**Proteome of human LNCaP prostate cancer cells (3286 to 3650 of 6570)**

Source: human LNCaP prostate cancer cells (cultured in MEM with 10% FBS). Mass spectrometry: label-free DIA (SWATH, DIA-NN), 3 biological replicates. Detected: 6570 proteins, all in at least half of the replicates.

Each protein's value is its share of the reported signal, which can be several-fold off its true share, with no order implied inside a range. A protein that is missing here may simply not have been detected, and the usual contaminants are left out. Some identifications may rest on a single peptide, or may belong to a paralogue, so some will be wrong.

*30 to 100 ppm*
AATF (Protein AATF); ABCA2 (ATP-binding cassette sub-family A member 2); ABCB8 (Mitochondrial potassium channel ATP-binding subunit); ABCD1 (ATP-binding cassette sub-family D member 1); ABHD12 (Lysophosphatidylserine lipase ABHD12); ACSF2 (Medium-chain acyl-CoA ligase ACSF2, mitochondrial); ACYP2 (Acylphosphatase-2); ADAM15 (Disintegrin and metalloproteinase domain-containing protein 15); ADAM9 (Disintegrin and metalloproteinase domain-containing protein 9); ADD1 (Alpha-adducin); ADH1C (Alcohol dehydrogenase 1C); ADPGK (ADP-dependent glucokinase); AFG2A (ATPase family gene 2 protein homolog A); ALG10 (Dol-P-Glc:Glc(2)Man(9)GlcNAc(2)-PP-Dol alpha-1,2-glucosyltransferase); ALG13 (UDP-N-acetylglucosamine transferase subunit ALG13); ALG3 (Dol-P-Man:Man(5)GlcNAc(2)-PP-Dol alpha-1,3-mannosyltransferase); ALKBH5 (RNA demethylase ALKBH5); ALKBH6 (Probable RNA/DNA demethylase ALKBH6); AMFR (E3 ubiquitin-protein ligase AMFR); APIP (Methylthioribulose-1-phosphate dehydratase); APOD (Apolipoprotein D); ARFGEF3 (Brefeldin A-inhibited guanine nucleotide-exchange protein 3); ARIH1 (E3 ubiquitin-protein ligase ARIH1); ARMC6 (Armadillo repeat-containing protein 6).
ARMC8 (Armadillo repeat-containing protein 8); ARMT1 (Damage-control phosphatase ARMT1); ARPIN (Arpin); ATE1 (Arginyl-tRNA--protein transferase 1); ATL2 (Atlastin-2); ATP2B4 (Plasma membrane calcium-transporting ATPase 4); ATP2C1 (Calcium-transporting ATPase type 2C member 1); AURKAIP1 (Small ribosomal subunit protein mS38); BABAM1 (BRISC and BRCA1-A complex member 1); BAG5 (BAG family molecular chaperone regulator 5); BANF1 (Barrier-to-autointegration factor); BCAP29 (B-cell receptor-associated protein 29); BCL2L1 (Bcl-2-like protein 1); BIN1 (Myc box-dependent-interacting protein 1); BRD4 (Bromodomain-containing protein 4); BSCL2 (Seipin); C2orf76 (UPF0538 protein C2orf76); CAMK2D (Calcium/calmodulin-dependent protein kinase type II subunit delta); CARM1 (Histone-arginine methyltransferase CARM1); CARNMT1 (Carnosine N-methyltransferase); CDC123 (Translation initiation factor eIF2 assembly protein); CDC23 (Cell division cycle protein 23 homolog); CFAP298 (Cilia- and flagella-associated protein 298); CGGBP1 (CGG triplet repeat-binding protein 1).
CHD3 (Chromodomain-helicase-DNA-binding protein 3); CHMP1A (Charged multivesicular body protein 1a); CLASP2 (CLIP-associating protein 2); CLPTM1L (Lipid scramblase CLPTM1L); CMTR1 (Cap-specific mRNA (nucleoside-2'-O-)-methyltransferase 1); CNOT2 (CCR4-NOT transcription complex subunit 2); COG7 (Conserved oligomeric Golgi complex subunit 7); COMMD10 (COMM domain-containing protein 10); COX16 (Cytochrome c oxidase assembly protein COX16 homolog, mitochondrial); CPSF1 (Cleavage and polyadenylation specificity factor subunit 1); CRIPT (Cysteine-rich PDZ-binding protein); CUTC (Copper homeostasis protein cutC homolog); DCAF11 (DDB1- and CUL4-associated factor 11); DCAF13 (DDB1- and CUL4-associated factor 13); DDAH2 (Putative hydrolase DDAH2); DDX18 (ATP-dependent RNA helicase DDX18); DDX20 (Probable ATP-dependent RNA helicase DDX20); DESI1 (Desumoylating isopeptidase 1); DHRS13 (Dehydrogenase/reductase SDR family member 13); DHX29 (ATP-dependent RNA helicase DHX29); DIP2B (Disco-interacting protein 2 homolog B); DIS3 (Exosome complex exonuclease RRP44); DNAAF10 (Dynein axonemal assembly factor 10); DNAJC13 (DnaJ homolog subfamily C member 13).
DPYSL3 (Dihydropyrimidinase-related protein 3); DTD1 (D-aminoacyl-tRNA deacylase 1); DUS3L (tRNA-dihydrouridine(47) synthase [NAD(P)(+)]-like); EGFR (Epidermal growth factor receptor); EIF4G3 (Eukaryotic translation initiation factor 4 gamma 3); ELMO3 (Engulfment and cell motility protein 3); ENPP5 (Ectonucleotide pyrophosphatase/phosphodiesterase family member 5); EP400 (E1A-binding protein p400); EPB41L1 (Band 4.1-like protein 1); EPN1 (Epsin-1); ERBB2 (Receptor tyrosine-protein kinase erbB-2); ERMP1 (Endoplasmic reticulum metallopeptidase 1); ESF1 (ESF1 homolog); FAM114A1 (Protein NOXP20); FAM177A1 (Protein FAM177A1); FAM20B (Glycosaminoglycan xylosylkinase); FDX2 (Ferredoxin-2, mitochondrial); FERMT2 (Fermitin family homolog 2); FITM2 (Acyl-coenzyme A diphosphatase FITM2); FOCAD (Focadhesin); FXYD3 (FXYD domain-containing ion transport regulator 3); GALNT1 (Polypeptide N-acetylgalactosaminyltransferase 1); GALNT12 (Polypeptide N-acetylgalactosaminyltransferase 12); GALT (Galactose-1-phosphate uridylyltransferase).
GATB (Glutamyl-tRNA(Gln) amidotransferase subunit B, mitochondrial); GATD1 (Glutamine amidotransferase-like class 1 domain-containing protein 1); GCHFR (GTP cyclohydrolase 1 feedback regulatory protein); GCLC (Glutamate--cysteine ligase catalytic subunit); GFER (FAD-linked sulfhydryl oxidase ALR); GLT8D1 (Glycosyltransferase 8 domain-containing protein 1); GNA11 (Guanine nucleotide-binding protein subunit alpha-11); GNAI1 (Guanine nucleotide-binding protein G(i) subunit alpha-1); GPX8 (Probable glutathione peroxidase 8); GRHL2 (Grainyhead-like protein 2 homolog); GRIPAP1 (GRIP1-associated protein 1); GRPEL2 (GrpE protein homolog 2, mitochondrial); GTF3C4 (General transcription factor 3C polypeptide 4); GTPBP1 (GTP-binding protein 1); HBS1L (HBS1-like protein); HGH1 (Protein HGH1 homolog); HLTF (Helicase-like transcription factor); HRAS (GTPase HRas); HS2ST1 (Heparan sulfate 2-O-sulfotransferase 1); HSCB (Iron-sulfur cluster co-chaperone protein HscB); HSD3B7 (3 beta-hydroxysteroid dehydrogenase type 7); HSF1 (Heat shock factor protein 1); IER3IP1 (Immediate early response 3-interacting protein 1); IGFBP2 (Insulin-like growth factor-binding protein 2).
IGSF8 (Immunoglobulin superfamily member 8); IL18 (Interleukin-18); INTS1 (Integrator complex subunit 1); INTS10 (Integrator complex subunit 10); INTS13 (Integrator complex subunit 13); IRF2BPL (Probable E3 ubiquitin-protein ligase IRF2BPL); ITPA (Inosine triphosphate pyrophosphatase); JPT2 (Jupiter microtubule associated homolog 2); KBTBD6 (Kelch repeat and BTB domain-containing protein 6); KCNN2 (Small conductance calcium-activated potassium channel protein 2); KDM3B (Lysine-specific demethylase 3B); KDSR (3-ketodihydrosphingosine reductase); KIF21A (Kinesin-like protein KIF21A); KIF2A (Kinesin-like protein KIF2A); KLC2 (Kinesin light chain 2); KRAS (GTPase KRas); KYAT3 (Kynurenine--oxoglutarate transaminase 3); L1RE1 (LINE-1 retrotransposable element ORF1 protein); LAMC1 (Laminin subunit gamma-1); LCMT2 (tRNA wybutosine-synthesizing protein 4); LGALS8 (Galectin-8); LMF2 (Lipase maturation factor 2); LRATD2 (Protein LRATD2); LUC7L (Putative RNA-binding protein Luc7-like 1).
LYAR (Cell growth-regulating nucleolar protein); LYSMD2 (LysM and putative peptidoglycan-binding domain-containing protein 2); MACROD1 (ADP-ribose glycohydrolase MACROD1); MAN2A1 (Alpha-mannosidase 2); MARK2 (Serine/threonine-protein kinase MARK2); MDP1 (Magnesium-dependent phosphatase 1); METTL14 (N(6)-adenosine-methyltransferase non-catalytic subunit METTL14); METTL3 (N(6)-adenosine-methyltransferase catalytic subunit METTL3); MICU1 (Calcium uptake protein 1, mitochondrial); MIOS (GATOR2 complex protein MIOS); MMS19 (MMS19 nucleotide excision repair protein homolog); MORC2 (ATPase MORC2); MPHOSPH6 (M-phase phosphoprotein 6); MRPS12 (Small ribosomal subunit protein uS12m); MRTFB (Myocardin-related transcription factor B); MSTO1 (Protein misato homolog 1); MTERF4 (Transcription termination factor 4, mitochondrial); MTG1 (Mitochondrial ribosome-associated GTPase 1); MTMR2 (Phosphatidylinositol-3,5-bisphosphate 3-phosphatase MTMR2); MTMR6 (Phosphatidylinositol-3,5-bisphosphate 3-phosphatase MTMR6); MYCBP2 (E3 ubiquitin-protein ligase MYCBP2); NABP2 (SOSS complex subunit B1); NANP (N-acylneuraminate-9-phosphatase); NCOA5 (Nuclear receptor coactivator 5).
NDUFAF5 (Arginine-hydroxylase NDUFAF5, mitochondrial); NDUFAF7 (Protein arginine methyltransferase NDUFAF7, mitochondrial); NDUFB6 (NADH dehydrogenase [ubiquinone] 1 beta subcomplex subunit 6); NFYB (Nuclear transcription factor Y subunit beta); NHERF2 (Na(+)/H(+) exchange regulatory cofactor NHE-RF2); NIFK (MKI67 FHA domain-interacting nucleolar phosphoprotein); NKRF (NF-kappa-B-repressing factor); NLRP2 (NACHT, LRR and PYD domains-containing protein 2); NOP10 (H/ACA ribonucleoprotein complex subunit 3); NRF1 (Nuclear respiratory factor 1); NTHL1 (Endonuclease III-like protein 1); NUDT4 (Diphosphoinositol polyphosphate phosphohydrolase 2); NUFIP2 (FMR1-interacting protein NUFIP2); NUP35 (Nucleoporin NUP35); NUP58 (Nucleoporin p58/p45); OARD1 (ADP-ribose glycohydrolase OARD1); ODR4 (Protein odr-4 homolog); OGFR (Opioid growth factor receptor); OMA1 (Metalloendopeptidase OMA1, mitochondrial); OPA3 (Optic atrophy 3 protein); ORMDL2 (ORM1-like protein 2); ORMDL3 (ORM1-like protein 3); PARS2 (Probable proline--tRNA ligase, mitochondrial); PAWR (PRKC apoptosis WT1 regulator protein).
PCID2 (PCI domain-containing protein 2); PDCD2L (Programmed cell death protein 2-like); PDE6D (Retinal rod rhodopsin-sensitive cGMP 3',5'-cyclic phosphodiesterase subunit delta); PDPR (Pyruvate dehydrogenase phosphatase regulatory subunit, mitochondrial); PGGT1B (Geranylgeranyl transferase type-1 subunit beta); PHRF1 (PHD and RING finger domain-containing protein 1); PHYKPL (5-phosphohydroxy-L-lysine phospho-lyase); PI4K2A (Phosphatidylinositol 4-kinase type 2-alpha); PIAS4 (E3 SUMO-protein ligase PIAS4); PIK3R1 (Phosphatidylinositol 3-kinase regulatory subunit alpha); PKP1 (Plakophilin-1); PMS2 (Mismatch repair endonuclease PMS2); PNPLA8 (Calcium-independent phospholipase A2-gamma); POLR1G (DNA-directed RNA polymerase I subunit RPA34); POLR2I (DNA-directed RNA polymerase II subunit RPB9); POLR3B (DNA-directed RNA polymerase III subunit RPC2); POLR3E (DNA-directed RNA polymerase III subunit RPC5); POLR3F (DNA-directed RNA polymerase III subunit RPC6); POP5 (Ribonuclease P/MRP protein subunit POP5); POP7 (Ribonuclease P protein subunit p20); PPFIA2 (Liprin-alpha-2); PPFIBP1 (Liprin-beta-1); PPFIBP2 (Liprin-beta-2); PPP1R21 (Protein phosphatase 1 regulatory subunit 21).
PPP4R1 (Serine/threonine-protein phosphatase 4 regulatory subunit 1); PPP6R2 (Serine/threonine-protein phosphatase 6 regulatory subunit 2); PPWD1 (Peptidylprolyl isomerase domain and WD repeat-containing protein 1); PRDM10 (PR domain zinc finger protein 10); PRKAA1 (5'-AMP-activated protein kinase catalytic subunit alpha-1); PRKAR2B (cAMP-dependent protein kinase type II-beta regulatory subunit); PRKRA (Interferon-inducible double-stranded RNA-dependent protein kinase activator A); PRMT3 (Protein arginine N-methyltransferase 3); PRPF38B (Pre-mRNA-splicing factor 38B); PRRC2C (Protein PRRC2C); PSEN1 (Presenilin-1); PTER (N-acetyltaurine hydrolase); PTK2 (Focal adhesion kinase 1); PTP4A1 (Protein tyrosine phosphatase type IVA 1); PTPN2 (Tyrosine-protein phosphatase non-receptor type 2); PVR (Poliovirus receptor); PWP1 (Periodic tryptophan protein 1 homolog); PXN (Paxillin); PYM1 (Partner of Y14 and mago); Q6ZSR9 (Uncharacterized protein FLJ45252); RAB32 (Ras-related protein Rab-32); RAB39B (Ras-related protein Rab-39B); RAB6B (Ras-related protein Rab-6B); RABEPK (Rab9 effector protein with kelch motifs).
RABGAP1 (Rab GTPase-activating protein 1); RABL6 (Rab-like protein 6); RAE1 (mRNA export factor RAE1); RALGAPA1 (Ral GTPase-activating protein subunit alpha-1); RBM15B (Putative RNA-binding protein 15B); RBM22 (Pre-mRNA-splicing factor RBM22); RBM5 (RNA-binding protein 5); RCC1L (RCC1-like G exchanging factor-like protein); REEP3 (Receptor expression-enhancing protein 3); RHOG (Rho-related GTP-binding protein RhoG); RIN2 (Ras and Rab interactor 2); RLIG1 (RNA ligase 1); RMND1 (Required for meiotic nuclear division protein 1 homolog); RNASEH2B (Ribonuclease H2 subunit B); RNF113A (E3 ubiquitin-protein ligase RNF113A); RNF14 (E3 ubiquitin-protein ligase RNF14); RRAS (Ras-related protein R-Ras); RRP1B (Ribosomal RNA processing protein 1 homolog B); RTL8A (Retrotransposon Gag-like protein 8A); RXRB (Retinoic acid receptor RXR-beta); SELENOF (Selenoprotein F); SEPTIN14P20/SEPTIN14 (Putative RNA-binding regulatory peptide); SEPTIN4 (Septin-4); SIRT3 (NAD-dependent protein deacetylase sirtuin-3, mitochondrial).
SLAIN2 (SLAIN motif-containing protein 2); SLC25A29 (Mitochondrial basic amino acids transporter); SLC30A4 (Probable proton-coupled zinc antiporter SLC30A4); SLC4A7 (Sodium bicarbonate cotransporter 3); SLC67A1 (Solute carrier family 67 member A1); SMARCC1 (SWI/SNF complex subunit SMARCC1); SMIM12 (Small integral membrane protein 12); SNRNP27 (U4/U6.U5 small nuclear ribonucleoprotein 27 kDa protein); SOAT1 (Sterol O-acyltransferase 1); SPATA20 (Spermatogenesis-associated protein 20); SPATS2 (Spermatogenesis-associated serine-rich protein 2); SPINT2 (Kunitz-type protease inhibitor 2); SPRYD3 (SPRY domain-containing protein 3); SREK1 (Splicing regulatory glutamine/lysine-rich protein 1); SSU72 (RNA polymerase II subunit A C-terminal domain phosphatase SSU72); STAM (Signal transducing adapter molecule 1); STARD9 (StAR-related lipid transfer protein 9); STK38L (Serine/threonine-protein kinase 38-like); STX6 (Syntaxin-6); STX7 (Syntaxin-7); TAP2 (Antigen peptide transporter 2); TAX1BP3 (Tax1-binding protein 3); TBC1D17 (TBC1 domain family member 17); TBC1D24 (TBC1 domain family member 24).
TBP (TATA-box-binding protein); TBPL1 (TATA box-binding protein-like 1); TCAF1 (TRPM8 channel-associated factor 1); TFIP11 (Tuftelin-interacting protein 11); TMC4 (Voltage-gated chloride channel TMC4); TMED8 (Protein TMED8); TNS4 (Tensin-4); TOM1 (Target of Myb1 membrane trafficking protein); TOR3A (Torsin-3A); TRIOBP (TRIO and F-actin-binding protein); TRIP13 (Pachytene checkpoint protein 2 homolog); TRIQK (Triple QxxK/R motif-containing protein); TSSC4 (U5 small nuclear ribonucleoprotein TSSC4); TTC4 (Tetratricopeptide repeat protein 4); TUBGCP2 (Gamma-tubulin complex component 2); TUBGCP4 (Gamma-tubulin complex component 4); TXNL4B (Thioredoxin-like protein 4B); TYSND1 (Peroxisomal leader peptide-processing protease); UBAP1 (Ubiquitin-associated protein 1); UBXN4 (UBX domain-containing protein 4); UCKL1 (Uridine-cytidine kinase-like 1); UQCC6 (Ubiquinol-cytochrome c reductase complex assembly factor 6); UQCR11 (Cytochrome b-c1 complex subunit 10); UTP11 (Probable U3 small nucleolar RNA-associated protein 11).
UTP25 (U3 small nucleolar RNA-associated protein 25 homolog); UTP6 (U3 small nucleolar RNA-associated protein 6 homolog); VPS18 (Vacuolar protein sorting-associated protein 18 homolog); VPS28 (Vacuolar protein sorting-associated protein 28 homolog); VPS33A (Vacuolar protein sorting-associated protein 33A); VPS33B (Vacuolar protein sorting-associated protein 33B); VPS52 (Vacuolar protein sorting-associated protein 52 homolog); VTI1A (Vesicle transport through interaction with t-SNAREs homolog 1A); WASHC5 (WASH complex subunit 5); WASL (Actin nucleation-promoting factor WASL); WDR3 (WD repeat-containing protein 3); XPO6 (Exportin-6); XRCC1 (DNA repair protein XRCC1); YIF1A (Protein YIF1A); YIF1B (Protein YIF1B); YIPF6 (Protein YIPF6); YTHDF2 (YTH domain-containing family protein 2); ZC3HC1 (Zinc finger C3HC-type protein 1); ZCCHC8 (Zinc finger CCHC domain-containing protein 8); ZDHHC13 (Palmitoyltransferase ZDHHC13); ZDHHC20 (Palmitoyltransferase ZDHHC20); ZW10 (Centromere/kinetochore protein zw10 homolog).

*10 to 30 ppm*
AKAP12 (A-kinase anchor protein 12); ALG2 (Alpha-1,3/1,6-mannosyltransferase ALG2); ARVCF (Splicing regulator ARVCF); BNIP3 (BCL2/adenovirus E1B 19 kDa protein-interacting protein 3); DERL2 (Derlin-2); EDC3 (Enhancer of mRNA-decapping protein 3); ELP1 (Elongator complex protein 1); EXOC7 (Exocyst complex component 7); GAK (Cyclin-G-associated kinase); GET1 (Guided entry of tail-anchored proteins factor 1); KDF1 (Keratinocyte differentiation factor 1); LITAF (Lipopolysaccharide-induced tumor necrosis factor-alpha factor); MAD1L1 (Mitotic spindle assembly checkpoint protein MAD1); METAP2 (Methionine aminopeptidase 2); MSMO1 (Methylsterol monooxygenase 1); NBN (Nibrin); NCBP3 (Nuclear cap-binding protein subunit 3); NCOA2 (Nuclear receptor coactivator 2); PACSIN3 (Protein kinase C and casein kinase substrate in neurons protein 3); PALS1 (Protein PALS1); PDK2 ([Pyruvate dehydrogenase (acetyl-transferring)] kinase isozyme 2, mitochondrial); PDZD11 (PDZ domain-containing protein 11); PHF8 (Histone lysine demethylase PHF8); PMS1 (PMS1 protein homolog 1); QSOX1 (Sulfhydryl oxidase 1); RALGAPB (Ral GTPase-activating protein subunit beta); SPINT1 (Kunitz-type protease inhibitor 1); TMEM168 (Transmembrane protein 168).
TRMT1 (tRNA (guanine(26)-N(2))-dimethyltransferase); UBR7 (Putative E3 ubiquitin-protein ligase UBR7); WASHC3 (WASH complex subunit 3).